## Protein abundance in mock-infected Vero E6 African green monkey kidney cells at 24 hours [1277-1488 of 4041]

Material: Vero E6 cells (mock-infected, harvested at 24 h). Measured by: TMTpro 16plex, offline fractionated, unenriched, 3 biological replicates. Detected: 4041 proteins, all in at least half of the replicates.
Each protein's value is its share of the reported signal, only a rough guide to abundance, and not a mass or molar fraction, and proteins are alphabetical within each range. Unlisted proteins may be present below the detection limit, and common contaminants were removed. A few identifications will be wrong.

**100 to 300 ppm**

| symbol | protein |
| --- | --- |
| A0A0D9R291 | MI domain-containing protein |
| A0A0D9R7N4 | SMC_N domain-containing protein |
| A0A0D9RBR0 | Large ribosomal subunit protein uL23m |
| A0A0D9RE60 | CAP-ZIP_m domain-containing protein |
| A0A0D9RIC6 | Acylphosphatase |
| A0A0D9RWY2 | MGS domain-containing protein |
| A0A0D9S920 | SET nuclear proto-oncogene |
| A0A0D9S9U5 | Mitochondrial import receptor subunit TOM20 homolog |
| A0A0D9SAW4 | Tubulin-specific chaperone A |
| A0A0D9SBF6 | PDZ domain-containing protein |
| A0A0D9SC15 | Thioredoxin |
| A0A0D9SDY5 | Large ribosomal subunit protein eL22 |
| ABCB10 | ATP binding cassette subfamily B member 10 |
| ABR | ABR activator of RhoGEF and GTPase |
| ACAA2 | Acetyl-CoA acyltransferase 2 |
| ADGRG1 | Adhesion G protein-coupled receptor G1 |
| AGL | Amylo-alpha-1, 6-glucosidase, 4-alpha-glucanotransferase |
| AGO2 | Protein argonaute-2 |
| AHCTF1 | AT-hook containing transcription factor 1 |
| ANKZF1 | Ankyrin repeat and zinc finger peptidyl tRNA hydrolase 1 |
| ANP32B | Acidic nuclear phosphoprotein 32 family member B |
| ANXA11 | Annexin |
| AP2M1 | Adaptor related protein complex 2 subunit mu 1 |
| APP | Amyloid beta precursor protein |
| APRT | Adenine phosphoribosyltransferase |
| ARFGAP2 | ADP ribosylation factor GTPase activating protein 2 |
| ARFIP1 | ADP ribosylation factor interacting protein 1 |
| ARHGAP1 | Rho GTPase activating protein 1 |
| ARHGAP18 | Rho GTPase activating protein 18 |
| ARHGEF2 | Rho/Rac guanine nucleotide exchange factor 2 |
| ASRGL1 | Asparaginase and isoaspartyl peptidase 1 |
| ATP5F1D | ATP synthase F1 subunit delta |
| ATP6V1A | ATPase H+ transporting V1 subunit A |
| BCL10 | BCL10 immune signaling adaptor |
| BECN1 | Beclin 1 |
| BUB3 | BUB3 mitotic checkpoint protein |
| CARKD | ATP-dependent (S)-NAD(P)H-hydrate dehydratase |
| CBX5 | Chromobox 5 |
| CCDC22 | Coiled-coil domain containing 22 |
| CCDC43 | Coiled-coil domain containing 43 |
| CCDC88A | Coiled-coil domain containing 88A |
| CLIP2 | CAP-Gly domain containing linker protein 2 |
| CNDP2 | Carnosine dipeptidase 2 |
| COL7A1 | Collagen type VII alpha 1 chain |
| COPG1 | Coatomer subunit gamma |
| CRNKL1 | Crooked neck pre-mRNA splicing factor 1 |
| CTNND1 | Catenin delta 1 |
| CUL4B | Cullin 4B |
| DLGAP5 | DLG associated protein 5 |
| DOCK1 | Dedicator of cytokinesis 1 |
| DPH1 | 2-(3-amino-3-carboxypropyl)histidine synthase subunit 1 |
| DPYSL2 | Dihydropyrimidinase like 2 |
| ECI1 | Enoyl-CoA delta isomerase 1 |
| EIF3G | Eukaryotic translation initiation factor 3 subunit G |
| ELAVL1 | ELAV-like protein |
| EML1 | EMAP like 1 |
| ERH | Enhancer of rudimentary homolog |
| FAM120A | Family with sequence similarity 120A |
| FARSA | Phenylalanyl-tRNA synthetase subunit alpha |
| FDXR | NADPH:adrenodoxin oxidoreductase, mitochondrial |
| FIS1 | Mitochondrial fission 1 protein |
| FMNL3 | Formin like 3 |
| FOXK1 | Forkhead box K1 |
| GABARAP | GABA type A receptor-associated protein |
| GAPVD1 | GTPase activating protein and VPS9 domains 1 |
| GBF1 | Golgi brefeldin A resistant guanine nucleotide exchange factor 1 |
| GEMIN5 | Gem nuclear organelle associated protein 5 |
| GNG12 | Guanine nucleotide-binding protein subunit gamma |
| GOLGA5 | Golgin A5 |
| GPC4 | Glypican 4 |
| GSDMD | Gasdermin D |
| GSPT1 | G1 to S phase transition 1 |
| GSTM4 | Glutathione S-transferase mu 4 |
| GTF2E1 | General transcription factor IIE subunit 1 |
| GTF2F2 | General transcription factor IIF subunit 2 |
| GTF3C2 | General transcription factor IIIC subunit 2 |
| GUK1 | Guanylate kinase 1 |
| HADH | Hydroxyacyl-CoA dehydrogenase |
| IDH3G | Isocitrate dehydrogenase |
| IGF2BP2 | Insulin like growth factor 2 mRNA binding protein 2 |
| IK | IK cytokine |
| ILF3 | Interleukin enhancer binding factor 3 |
| ILK | Integrin linked kinase |
| INPP5F | Inositol polyphosphate-5-phosphatase F |
| IPO7 | Importin 7 |
| ITGB3 | Integrin beta |
| IWS1 | Interacts with SUPT6H, CTD assembly factor 1 |
| KRAS | KRAS proto-oncogene, GTPase |
| LNPK | Lunapark, ER junction formation factor |
| LSM14A | LSM14A mRNA processing body assembly factor |
| M6PR | Mannose-6-phosphate receptor, cation dependent |
| MAPK1 | Mitogen-activated protein kinase |
| MARS | Methionyl-tRNA synthetase |
| MDC1 | Mediator of DNA damage checkpoint 1 |
| ME2 | Malic enzyme |
| MESD | Mesoderm development LRP chaperone |
| MICALL1 | MICAL like 1 |
| MORC2 | MORC family CW-type zinc finger 2 |
| MPDZ | Multiple PDZ domain crumbs cell polarity complex component |
| MPHOSPH8 | M-phase phosphoprotein 8 |
| MPP6 | Membrane palmitoylated protein 6 |
| MRPL15 | Mitochondrial ribosomal protein L15 |
| MRPL27 | Mitochondrial ribosomal protein L27 |
| MRPL51 | Mitochondrial ribosomal protein L51 |
| MRPS7 | Mitochondrial ribosomal protein S7 |
| MTOR | Serine/threonine-protein kinase mTOR |
| MTR | Methionine synthase |
| MYO18A | Myosin XVIIIA |
| MYO1E | Myosin IE |
| NAP1L4 | Nucleosome assembly protein 1 like 4 |
| NBN | Nibrin |
| NCAPG2 | Non-SMC condensin II complex subunit G2 |
| NCL | Nucleolin |
| NCOR2 | Nuclear receptor corepressor 2 |
| NDUFS3 | NADH:ubiquinone oxidoreductase core subunit S3 |
| NELFB | Negative elongation factor complex member B |
| NFIC | Nuclear factor 1 |
| NFS1 | Aminotran_5 domain-containing protein |
| NIPSNAP2 | Nipsnap homolog 2 |
| NLN | Neurolysin |
| NOP53 | Ribosome biogenesis protein NOP53 |
| NT5C2 | 5-nucleotidase, cytosolic II |
| NUDT21 | Cleavage and polyadenylation specificity factor subunit 5 |
| OCRL | OCRL inositol polyphosphate-5-phosphatase |
| OS9 | OS9 endoplasmic reticulum lectin |
| OSBP | Oxysterol-binding protein |
| PAPSS2 | 3-phosphoadenosine 5-phosphosulfate synthase 2 |
| PBDC1 | Polysaccharide biosynthesis domain containing 1 |
| PFKFB2 | 6-phosphofructo-2-kinase/fructose-2,6-biphosphatase 2 |
| PGLS | 6-phosphogluconolactonase |
| PGM2 | Phosphoglucomutase 2 |
| PGM3 | Phosphoacetylglucosamine mutase |
| PIK3R1 | Phosphoinositide-3-kinase regulatory subunit 1 |
| PIK3R4 | Phosphoinositide-3-kinase regulatory subunit 4 |
| PITPNC1 | Phosphatidylinositol transfer protein cytoplasmic 1 |
| PKLR | Pyruvate kinase |
| PLEKHA5 | Pleckstrin homology domain containing A5 |
| PLK1 | Serine/threonine-protein kinase PLK |
| PML | Promyelocytic leukemia |
| PNO1 | Partner of NOB1 homolog |
| POLR2F | RNA polymerase II subunit F |
| PRKD2 | Serine/threonine-protein kinase |
| PRMT7 | Protein arginine N-methyltransferase |
| PRPF19 | Pre-mRNA processing factor 19 |
| PSME2 | Proteasome activator subunit 2 |
| PSPC1 | Paraspeckle component 1 |
| PTBP3 | Polypyrimidine tract binding protein 3 |
| PTGES2 | Prostaglandin E synthase 2 |
| PTK2 | Protein tyrosine kinase 2 |
| PTPA | Serine/threonine-protein phosphatase 2A activator |
| PUM1 | Pumilio RNA binding family member 1 |
| RAB11B | RAB11B, member RAS oncogene family |
| RAB6A | RAB6A, member RAS oncogene family |
| RALBP1 | RalA binding protein 1 |
| RANBP1 | RanBD1 domain-containing protein |
| RB1 | RB transcriptional corepressor 1 |
| RBBP6 | RB binding protein 6, ubiquitin ligase |
| RBM15 | RNA binding motif protein 15 |
| RBM28 | RNA binding motif protein 28 |
| RBM34 | RNA binding motif protein 34 |
| RCN2 | Reticulocalbin 2 |
| RIN1 | Ras and Rab interactor 1 |
| RNF123 | Ring finger protein 123 |
| RPS20 | Ribosomal_S10 domain-containing protein |
| RPS23 | Ribosomal protein S23 |
| RRP7A | Ribosomal RNA processing 7 homolog A |
| RTRAF | RNA transcription, translation and transport factor |
| RUVBL1 | RuvB-like helicase |
| SAFB2 | Scaffold attachment factor B2 |
| SCAMP2 | Secretory carrier membrane protein 2 |
| SF3B2 | Splicing factor 3b subunit 2 |
| SH2D4A | SH2 domain containing 4A |
| SH3GL1 | SH3 domain containing GRB2 like 1, endophilin A2 |
| SH3GLB1 | SH3 domain containing GRB2 like, endophilin B1 |
| SHFL | Shiftless antiviral inhibitor of ribosomal frameshifting |
| SLC44A1 | Solute carrier family 44 member 1 |
| SMAD3 | Mothers against decapentaplegic homolog |
| SMG6 | SMG6 nonsense mediated mRNA decay factor |
| SOAT1 | O-acyltransferase |
| SSU72 | SSU72 homolog, RNA polymerase II CTD phosphatase |
| STOML2 | Stomatin like 2 |
| STT3A | STT3 oligosaccharyltransferase complex catalytic subunit A |
| SUCLG2 | Succinate--CoA ligase |
| SUPT5H | Transcription elongation factor SPT5 |
| SURF1 | SURF1-like protein |
| SUZ12 | SUZ12 polycomb repressive complex 2 subunit |
| SYNRG | Synergin gamma |
| TMED4 | Transmembrane p24 trafficking protein 4 |
| TMEM109 | Transmembrane protein 109 |
| TMOD3 | Tropomodulin 3 |
| TOR1AIP1 | Torsin 1A interacting protein 1 |
| TRRAP | Transformation/transcription domain associated protein |
| TYMS | Thymidylate synthetase |
| UBR2 | E3 ubiquitin-protein ligase |
| UBR7 | UBR-type domain-containing protein |
| UCKL1 | Uridine-cytidine kinase |
| UGP2 | UTP--glucose-1-phosphate uridylyltransferase |
| UNC13B | Unc-13 homolog B |
| USP10 | Ubiquitin carboxyl-terminal hydrolase |
| USP6NL | USP6 N-terminal like |
| UTP15 | UTP15 small subunit processome component |
| VAMP5 | Vesicle associated membrane protein 5 |
| VCAM1 | Vascular cell adhesion molecule 1 |
| VPS4B | Vacuolar protein sorting 4 homolog B |
| WBP11 | WW domain binding protein 11 |
| WDR1 | WD repeat domain 1 |
| WDR36 | WD repeat domain 36 |
| WFS1 | Wolframin ER transmembrane glycoprotein |
| WNK1 | WNK lysine deficient protein kinase 1 |
| YLPM1 | YLP motif containing 1 |
| YWHAH | Tyrosine 3-monooxygenase/tryptophan 5-monooxygenase activation protein eta |
| ZW10 | Zw10 kinetochore protein |